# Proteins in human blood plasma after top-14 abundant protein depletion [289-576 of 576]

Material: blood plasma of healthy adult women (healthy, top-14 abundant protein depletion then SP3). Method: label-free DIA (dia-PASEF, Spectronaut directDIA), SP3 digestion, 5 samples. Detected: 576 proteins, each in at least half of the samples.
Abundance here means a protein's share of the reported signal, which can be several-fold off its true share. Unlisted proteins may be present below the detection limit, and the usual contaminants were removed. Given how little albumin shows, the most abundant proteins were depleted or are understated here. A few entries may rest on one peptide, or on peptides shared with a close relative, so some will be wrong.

SPP2 (Secreted phosphoprotein 24): 54 ppm; CDH13 (Cadherin-13): 54 ppm; PRG2 (Bone marrow proteoglycan): 54 ppm; MINPP1 (Multiple inositol polyphosphate phosphatase 1): 54 ppm; CD93 (Complement component C1q receptor): 52 ppm; F7 (Coagulation factor VII): 52 ppm; LCN2 (Neutrophil gelatinase-associated lipocalin): 52 ppm; PTPRJ (Receptor-type tyrosine-protein phosphatase eta): 50 ppm; SEMA4B (Semaphorin-4B): 50 ppm; CADM1 (Cell adhesion molecule 1): 50 ppm; PRDX2 (Peroxiredoxin-2): 50 ppm; LAMP1 (Lysosome-associated membrane glycoprotein 1): 50 ppm; IGHV3-49 (Immunoglobulin heavy variable 3-49): 49 ppm; CDH1 (Cadherin-1): 49 ppm; INHBC (Inhibin beta C chain): 48 ppm; DSG2 (Desmoglein-2): 48 ppm; BLVRB (Flavin reductase (NADPH)): 48 ppm; FBLN5 (Fibulin-5): 47 ppm; COL18A1 (Collagen alpha-1(XVIII) chain): 47 ppm; IGLV1-47 (Immunoglobulin lambda variable 1-47): 46 ppm; VNN1 (Pantetheinase): 45 ppm; PRDX1 (Peroxiredoxin-1): 45 ppm.
UMOD (Uromodulin): 45 ppm; MMRN2 (Multimerin-2): 44 ppm; IGFBP5 (Insulin-like growth factor-binding protein 5): 44 ppm; KIT (Mast/stem cell growth factor receptor Kit): 44 ppm; IGFBP2 (Insulin-like growth factor-binding protein 2): 43 ppm; CAMP (Cathelicidin antimicrobial peptide): 42 ppm; ADGRG6 (Adhesion G-protein coupled receptor G6): 41 ppm; PODXL (Podocalyxin): 41 ppm; HPR (Haptoglobin-related protein): 41 ppm; FGL1 (Fibrinogen-like protein 1): 40 ppm; ICAM3 (Intercellular adhesion molecule 3): 40 ppm; ALCAM (CD166 antigen): 40 ppm; IGFBP6 (Insulin-like growth factor-binding protein 6): 40 ppm; MDH1 (Malate dehydrogenase, cytoplasmic): 39 ppm; S100A9 (Protein S100-A9): 39 ppm; POSTN (Periostin): 39 ppm; FCGR3B (Low affinity immunoglobulin gamma Fc region receptor III-B): 38 ppm; CTSD (Cathepsin D): 38 ppm; ACE (Angiotensin-converting enzyme): 38 ppm; FLT4 (Vascular endothelial growth factor receptor 3): 38 ppm; TIMP1 (Metalloproteinase inhibitor 1): 37 ppm; ANGPTL3 (Angiopoietin-related protein 3): 37 ppm.
GAPDH (Glyceraldehyde-3-phosphate dehydrogenase): 36 ppm; LILRA3 (Leukocyte immunoglobulin-like receptor subfamily A member 3): 36 ppm; PLXNA4 (Plexin-A4): 36 ppm; IGHV3-15 (Immunoglobulin heavy variable 3-15): 36 ppm; MRC1 (Macrophage mannose receptor 1): 35 ppm; AXL (Tyrosine-protein kinase receptor UFO): 35 ppm; CD163 (Scavenger receptor cysteine-rich type 1 protein M130): 35 ppm; RNASE2 (Non-secretory ribonuclease): 35 ppm; BRPF3 (Bromodomain and PHD finger-containing protein 3): 35 ppm; LRP1 (Prolow-density lipoprotein receptor-related protein 1): 34 ppm; SELP (P-selectin): 34 ppm; GP5 (Platelet glycoprotein V): 34 ppm; CETP (Cholesteryl ester transfer protein): 34 ppm; SAA1 (Serum amyloid A-1 protein): 34 ppm, detected in 4 of 5; H6PD (GDH/6PGL endoplasmic bifunctional protein): 34 ppm; ALDOB (Fructose-bisphosphate aldolase B): 34 ppm; EXTL2 (Exostosin-like 2): 34 ppm; NCAM2 (Neural cell adhesion molecule 2): 33 ppm; NEO1 (Neogenin): 33 ppm; CILP2 (Cartilage intermediate layer protein 2): 33 ppm; REG1A (Lithostathine-1-alpha): 33 ppm; CALR (Calreticulin): 33 ppm.
NOTCH3 (Neurogenic locus notch homolog protein 3): 33 ppm; HLA-A (HLA class I histocompatibility antigen, A alpha chain): 32 ppm; MENT (Protein MENT): 32 ppm; PFN1 (Profilin-1): 32 ppm; PLA2G7 (Platelet-activating factor acetylhydrolase): 32 ppm; FUCA2 (Plasma alpha-L-fucosidase): 32 ppm; APMAP (Adipocyte plasma membrane-associated protein): 32 ppm; PPIA (Peptidyl-prolyl cis-trans isomerase A): 31 ppm; LECT2 (Leukocyte cell-derived chemotaxin-2): 31 ppm; LDHA (L-lactate dehydrogenase A chain): 31 ppm; SLC3A2 (Amino acid transporter heavy chain SLC3A2): 31 ppm; DPEP2 (Dipeptidase 2): 31 ppm; TIE1 (Tyrosine-protein kinase receptor Tie-1): 30 ppm; ITGB1 (Integrin beta-1): 30 ppm; PRCP (Lysosomal Pro-X carboxypeptidase): 30 ppm; PDGFRB (Platelet-derived growth factor receptor beta): 30 ppm; MMP2 (72 kDa type IV collagenase): 30 ppm; MSLN (Mesothelin): 30 ppm; PCSK9 (Proprotein convertase subtilisin/kexin type 9): 30 ppm; NEGR1 (Neuronal growth regulator 1): 29 ppm; BLMH (Bleomycin hydrolase): 29 ppm; FGFR1 (Fibroblast growth factor receptor 1): 29 ppm.
CPQ (Carboxypeptidase Q): 29 ppm; OGN (Mimecan): 28 ppm; IGF1 (Insulin-like growth factor 1): 28 ppm; PKM (Pyruvate kinase PKM): 28 ppm; FBN1 (Fibrillin-1): 27 ppm; MAN2A1 (Alpha-mannosidase 2): 27 ppm; PEBP4 (Phosphatidylethanolamine-binding protein 4): 27 ppm; PVR (Poliovirus receptor): 27 ppm; MEGF8 (Multiple epidermal growth factor-like domains protein 8): 27 ppm; LAMB1 (Laminin subunit beta-1): 27 ppm; LTF (Lactotransferrin): 27 ppm; HSP90AA1 (Heat shock protein HSP 90-alpha): 26 ppm, detected in 3 of 5; RARRES2 (Retinoic acid receptor responder protein 2): 26 ppm; SELENBP1 (Methanethiol oxidase): 26 ppm; S100A4 (Protein S100-A4): 26 ppm; NME2 (Nucleoside diphosphate kinase B): 26 ppm; OIT3 (Oncoprotein-induced transcript 3 protein): 26 ppm; IGFBP7 (Insulin-like growth factor-binding protein 7): 26 ppm; ANK1 (Ankyrin-1): 25 ppm; GSTO1 (Glutathione S-transferase omega-1): 25 ppm; EZR (Ezrin): 25 ppm; RNF17 (RING finger protein 17): 25 ppm.
EXT2 (Exostosin-2): 25 ppm; S100A8 (Protein S100-A8): 25 ppm; DAG1 (Dystroglycan 1): 25 ppm; AK1 (Adenylate kinase isoenzyme 1): 25 ppm, detected in 4 of 5; ITLN1 (Intelectin-1): 25 ppm, detected in 4 of 5; COL6A1 (Collagen alpha-1(VI) chain): 25 ppm; B4GALT1 (Beta-1,4-galactosyltransferase 1): 25 ppm; PDIA3 (Protein disulfide-isomerase A3): 25 ppm; NECTIN1 (Nectin-1): 24 ppm; IGHV3-64D (Immunoglobulin heavy variable 3-64D): 24 ppm, detected in 3 of 5; APOC2 (Apolipoprotein C-II): 24 ppm; SPARCL1 (SPARC-like protein 1): 24 ppm; RTN4RL2 (Reticulon-4 receptor-like 2): 23 ppm, detected in 4 of 5; PTPRM (Receptor-type tyrosine-protein phosphatase mu): 23 ppm; CNTN3 (Contactin-3): 23 ppm; HSPA8 (Heat shock cognate 71 kDa protein): 23 ppm; CR2 (Complement receptor type 2): 23 ppm; ACTA2/ACTG2 (Actin, aortic smooth muscle): 23 ppm; TALDO1 (Transaldolase): 23 ppm; IGLV3-9 (Immunoglobulin lambda variable 3-9): 23 ppm; PTPRS (Receptor-type tyrosine-protein phosphatase S): 22 ppm, detected in 4 of 5; CACNA2D1 (Voltage-dependent calcium channel subunit alpha-2/delta-1): 22 ppm.
IGHD (Immunoglobulin heavy constant delta): 22 ppm, detected in 4 of 5; SSC4D (Scavenger receptor cysteine-rich domain-containing group B protein): 22 ppm, detected in 3 of 5; IGLV7-43 (Immunoglobulin lambda variable 7-43): 21 ppm, detected in 4 of 5; ANKRD36/ANKRD20A4P/ANKRD20A8P/… (Ankyrin repeat domain-containing protein 36A): 21 ppm; IL25 (Interleukin-25): 21 ppm, detected in 4 of 5; TXN (Thioredoxin): 21 ppm; MMRN1 (Multimerin-1): 21 ppm; HEXB (Beta-hexosaminidase subunit beta): 21 ppm, detected in 4 of 5; EGFR (Epidermal growth factor receptor): 21 ppm; UBB/UBC/RPS27A/… (Polyubiquitin-B): 20 ppm; ZNF697 (Zinc finger protein 697): 20 ppm; DSP (Desmoplakin): 20 ppm; PTPRF (Receptor-type tyrosine-protein phosphatase F): 20 ppm; HYOU1 (Hypoxia up-regulated protein 1): 20 ppm; IL6ST (Interleukin-6 receptor subunit beta): 20 ppm; PAM (Peptidyl-glycine alpha-amidating monooxygenase): 20 ppm; IGHV5-51 (Immunoglobulin heavy variable 5-51): 20 ppm; ST3GAL4 (CMP-N-acetylneuraminate-beta-galactosamide-alpha-2,3-sialyltransferase 4): 20 ppm; IGKV1-8 (Immunoglobulin kappa variable 1-8): 19 ppm; OSMR (Oncostatin-M-specific receptor subunit beta): 19 ppm; CD109 (CD109 antigen): 19 ppm; ADGRF5 (Adhesion G protein-coupled receptor F5): 19 ppm.
ISLR (Immunoglobulin superfamily containing leucine-rich repeat protein): 19 ppm; ENPEP (Glutamyl aminopeptidase): 19 ppm; IGHV3-38 (Probable non-functional immunoglobulin heavy variable 3-38): 19 ppm, detected in 4 of 5; CTSZ (Cathepsin Z): 19 ppm, detected in 4 of 5; MGP (Matrix Gla protein): 19 ppm, detected in 4 of 5; CNTN4 (Contactin-4): 19 ppm; NRCAM (Neuronal cell adhesion molecule): 19 ppm; ROBO4 (Roundabout homolog 4): 18 ppm; MSN (Moesin): 18 ppm; SOD1 (Superoxide dismutase [Cu-Zn]): 18 ppm; ENG (Endoglin): 18 ppm; FSTL1 (Follistatin-related protein 1): 18 ppm; B3GNT2 (N-acetyllactosaminide beta-1,3-N-acetylglucosaminyltransferase 2): 18 ppm; PEBP1 (Phosphatidylethanolamine-binding protein 1): 18 ppm, detected in 4 of 5; ITGA2B (Integrin alpha-IIb): 17 ppm; YWHAB (14-3-3 protein beta/alpha): 17 ppm; CTSL (Procathepsin L): 17 ppm, detected in 4 of 5; YWHAZ (14-3-3 protein zeta/delta): 17 ppm; ANXA2 (Annexin A2): 17 ppm, detected in 4 of 5; NID1 (Nidogen-1): 17 ppm; TUBB1 (Tubulin beta-1 chain): 16 ppm, detected in 3 of 5; TUBA1B (Tubulin alpha-1B chain): 16 ppm.
PPIB (Peptidyl-prolyl cis-trans isomerase B): 16 ppm; CDHR5 (Cadherin-related family member 5): 16 ppm; ADA2 (Adenosine deaminase 2): 16 ppm; TPI1 (Triosephosphate isomerase): 16 ppm; ERAP1 (Endoplasmic reticulum aminopeptidase 1): 16 ppm; IGKV1D-33/IGKV1-33 (Immunoglobulin kappa variable 1D-33): 16 ppm; FABP1 (Fatty acid-binding protein, liver): 16 ppm, detected in 4 of 5; P0DOX3 (Immunoglobulin delta heavy chain): 15 ppm, detected in 4 of 5; GLIPR2 (Golgi-associated plant pathogenesis-related protein 1): 15 ppm; IGKV1-17 (Immunoglobulin kappa variable 1-17): 15 ppm; CHI3L1 (Chitinase-3-like protein 1): 15 ppm; TUBB4B (Tubulin beta-4B chain): 15 ppm; HBA1 (Hemoglobin subunit alpha): 15 ppm; IGLV2-14 (Immunoglobulin lambda variable 2-14): 15 ppm, detected in 3 of 5; RELN (Reelin): 15 ppm; BPGM (Bisphosphoglycerate mutase): 15 ppm; ARG1 (Arginase-1): 15 ppm, detected in 4 of 5; CFL1 (Cofilin-1): 15 ppm, detected in 4 of 5; CAPN1 (Calpain-1 catalytic subunit): 15 ppm; PRDX6 (Peroxiredoxin-6): 14 ppm; IGKV1-16 (Immunoglobulin kappa variable 1-16): 14 ppm; FAP (Prolyl endopeptidase FAP): 14 ppm.
TLN1 (Talin-1): 14 ppm; ADAMDEC1 (ADAM DEC1): 14 ppm; ARHGDIA (Rho GDP-dissociation inhibitor 1): 14 ppm, detected in 4 of 5; MUCL1 (Mucin-like protein 1): 14 ppm; RNH1 (Ribonuclease inhibitor): 14 ppm; GPI (Glucose-6-phosphate isomerase): 13 ppm, detected in 3 of 5; SAA2 (Serum amyloid A-2 protein): 13 ppm, detected in 3 of 5; IGF2R (Cation-independent mannose-6-phosphate receptor): 13 ppm; PGK1 (Phosphoglycerate kinase 1): 13 ppm; VCL (Vinculin): 13 ppm; GSTP1 (Glutathione S-transferase P): 13 ppm, detected in 3 of 5; LTA4H (Leukotriene A-4 hydrolase): 13 ppm; MMP9 (Matrix metalloproteinase-9): 13 ppm; P4HB (Protein disulfide-isomerase): 13 ppm; RNASE4 (Ribonuclease 4): 12 ppm; UGP2 (UTP--glucose-1-phosphate uridylyltransferase): 12 ppm, detected in 3 of 5; IGLV1-44 (Immunoglobulin lambda variable 1-44): 12 ppm, detected in 4 of 5; STAB1 (Stabilin-1): 12 ppm, detected in 4 of 5; ST3GAL6 (Type 2 lactosamine alpha-2,3-sialyltransferase): 12 ppm; CD248 (Endosialin): 12 ppm, detected in 4 of 5; PNP (Purine nucleoside phosphorylase): 12 ppm; UACA (Uveal autoantigen with coiled-coil domains and ankyrin repeats): 12 ppm, detected in 3 of 5.
CALM1/CALM2/CALM3 (Calmodulin-1): 12 ppm; HYAL1 (Hyaluronidase-1): 12 ppm, detected in 4 of 5; FLNA (Filamin-A): 11 ppm, detected in 4 of 5; SNED1 (Sushi, nidogen and EGF-like domain-containing protein 1): 11 ppm; TAGLN2 (Transgelin-2): 11 ppm, detected in 4 of 5; TKT (Transketolase): 11 ppm; IGLV3-25 (Immunoglobulin lambda variable 3-25): 11 ppm, detected in 3 of 5; FCN1 (Ficolin-1): 11 ppm; FAM20C (Extracellular serine/threonine protein kinase FAM20C): 10 ppm; PRAP1 (Proline-rich acidic protein 1): 10 ppm; CES1 (Liver carboxylesterase 1): 10 ppm; EEF1A1/EEF1A1P5 (Elongation factor 1-alpha 1): 10 ppm, detected in 3 of 5; NOTCH2 (Neurogenic locus notch homolog protein 2): 9.9 ppm; IGLV2-18 (Immunoglobulin lambda variable 2-18): 9.9 ppm, detected in 3 of 5; ALDOC (Fructose-bisphosphate aldolase C): 9.8 ppm, detected in 3 of 5; AMY2A (Pancreatic alpha-amylase): 9.7 ppm; FTL (Ferritin light chain): 9.7 ppm, detected in 3 of 5; SERPINB6 (Serpin B6): 9.5 ppm, detected in 3 of 5; IGHV4-4 (Immunoglobulin heavy variable 4-4): 9.5 ppm; ANTXR1 (Anthrax toxin receptor 1): 9.3 ppm, detected in 4 of 5; PEAR1 (Platelet endothelial aggregation receptor 1): 9.3 ppm, detected in 4 of 5; PARVB (Beta-parvin): 9.3 ppm, detected in 4 of 5.
IGFBP1 (Insulin-like growth factor-binding protein 1): 9.1 ppm, detected in 4 of 5; MPO (Myeloperoxidase): 9.1 ppm; LTBP1 (Latent-transforming growth factor beta-binding protein 1): 9.1 ppm, detected in 4 of 5; CDH6 (Cadherin-6): 8.6 ppm; VSIG4 (V-set and immunoglobulin domain-containing protein 4): 8.4 ppm, detected in 4 of 5; CLIC1 (Chloride intracellular channel protein 1): 8.3 ppm, detected in 4 of 5; APP (Amyloid-beta precursor protein): 8.1 ppm, detected in 3 of 5; CD59 (CD59 glycoprotein): 8 ppm; HEG1 (Protein HEG homolog 1): 8 ppm; PARK7 (Parkinson disease protein 7): 7.6 ppm; IGKV1-39/IGKV1D-39 (Immunoglobulin kappa variable 1-39): 7.5 ppm; PSMA1 (Proteasome subunit alpha type-1): 7.2 ppm, detected in 3 of 5; CA6 (Carbonic anhydrase 6): 7.1 ppm, detected in 4 of 5; GALNT17 (Polypeptide N-acetylgalactosaminyltransferase 17): 7.1 ppm, detected in 3 of 5; NPC2 (NPC intracellular cholesterol transporter 2): 7 ppm; RAB11B (Ras-related protein Rab-11B): 6.9 ppm, detected in 3 of 5; PECAM1 (Platelet endothelial cell adhesion molecule): 6.9 ppm, detected in 3 of 5; PGAM1 (Phosphoglycerate mutase 1): 6.5 ppm; SH3BGRL3 (SH3 domain-binding glutamic acid-rich-like protein 3): 6.4 ppm, detected in 3 of 5; NME1 (Nucleoside diphosphate kinase A): 6.2 ppm, detected in 4 of 5; ALDH1A1 (Aldehyde dehydrogenase 1A1): 6.1 ppm, detected in 3 of 5; PGD (6-phosphogluconate dehydrogenase, decarboxylating): 6 ppm, detected in 4 of 5.
VASP (Vasodilator-stimulated phosphoprotein): 6 ppm, detected in 3 of 5; IGLV3-21 (Immunoglobulin lambda variable 3-21): 5.9 ppm, detected in 4 of 5; POF1B (Protein POF1B): 5.7 ppm, detected in 3 of 5; ALAD (Delta-aminolevulinic acid dehydratase): 5.4 ppm, detected in 4 of 5; PM20D1 (N-fatty-acyl-amino acid synthase/hydrolase PM20D1): 5.3 ppm, detected in 3 of 5; GDI1 (Rab GDP dissociation inhibitor alpha): 5.2 ppm, detected in 4 of 5; GDI2 (Rab GDP dissociation inhibitor beta): 5.2 ppm, detected in 4 of 5; TFPI (Tissue factor pathway inhibitor): 4.8 ppm, detected in 4 of 5; JUP (Junction plakoglobin): 4.8 ppm, detected in 4 of 5; NIF3L1 (NIF3-like protein 1): 4.3 ppm, detected in 3 of 5; ERAP2 (Endoplasmic reticulum aminopeptidase 2): 4.3 ppm, detected in 4 of 5; GHR (Growth hormone receptor): 4.2 ppm; CCDC126 (Coiled-coil domain-containing protein 126): 4.1 ppm; MAN2A2 (Alpha-mannosidase 2x): 3.8 ppm, detected in 3 of 5; COL3A1 (Collagen alpha-1(III) chain): 3.7 ppm, detected in 3 of 5; HLA-C (HLA class I histocompatibility antigen, C alpha chain): 3.4 ppm, detected in 3 of 5; APEH (Acylamino-acid-releasing enzyme): 3.2 ppm, detected in 3 of 5; IDH1 (Isocitrate dehydrogenase [NADP] cytoplasmic): 3.2 ppm, detected in 3 of 5; HLA-B (HLA class I histocompatibility antigen, B alpha chain): 3 ppm, detected in 3 of 5; GGCT (Gamma-glutamylcyclotransferase): 2.4 ppm, detected in 3 of 5; PTPA (Serine/threonine-protein phosphatase 2A activator): 2.2 ppm, detected in 3 of 5; COTL1 (Coactosin-like protein): 1.5 ppm, detected in 3 of 5.
YWHAE (14-3-3 protein epsilon): 1.5 ppm, detected in 3 of 5; SFTPB (Pulmonary surfactant-associated protein B): 1.3 ppm, detected in 3 of 5.